**Mycobacterium marinum PPE10 (PPE family protein PPE10)**

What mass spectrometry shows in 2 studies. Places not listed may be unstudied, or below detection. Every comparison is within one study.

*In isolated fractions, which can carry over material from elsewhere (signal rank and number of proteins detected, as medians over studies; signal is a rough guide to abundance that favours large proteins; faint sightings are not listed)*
- cultured cells, culture medium [no. 390 of 1800 (1 study)]

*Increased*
- surface-associated protein fraction (Genapol X-080 extract) of Mycobacterium marinum cultures; pecA deletion vs wild type: 4.4x (n=3)
- surface-associated protein fraction (Genapol X-080 extract) of Mycobacterium marinum cultures; pecA/pecB/pecC triple frameshift mutant vs wild type: 5.5x (n=3)